## Rhodotorula toruloides Uncharacterized protein (RHTO_05399)

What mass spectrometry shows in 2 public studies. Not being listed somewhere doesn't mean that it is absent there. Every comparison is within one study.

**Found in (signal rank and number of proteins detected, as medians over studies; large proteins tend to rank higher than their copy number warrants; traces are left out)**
- cultured cells | rank 960 of 2600 (2 studies, 620 to 1300)

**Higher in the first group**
- 120 h stationary phase vs 48 h exponential phase — Rhodotorula toruloides cells grown on xylose in batch bioreactors — 6x (n=3)
- 168 h late stationary phase vs 48 h exponential phase — Rhodotorula toruloides cells grown on xylose in batch bioreactors — 7x (n=3)
- nitrogen-limited phase vs exponential phase, on xylose — Rhodotorula toruloides CCT 7815 cells grown in batch bioreactors in chemically defined mineral medium — 70x (n=2)